== Proteus mirabilis hldE (Bifunctional protein HldE) ==

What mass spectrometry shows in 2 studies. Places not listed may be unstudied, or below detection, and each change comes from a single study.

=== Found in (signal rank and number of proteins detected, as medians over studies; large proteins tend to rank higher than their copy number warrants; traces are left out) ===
- cultured cells [rank 300 of 1700 (1 study)]
- biofilm (Proteus mirabilis with Escherichia coli) [rank 840 of 5300 (1 study)]
- biofilm (Proteus mirabilis with Escherichia coli with Enterococcus faecalis) [rank 900 of 5700 (1 study)]
- biofilm (Proteus mirabilis with Enterococcus faecalis) [rank 960 of 5000 (1 study)]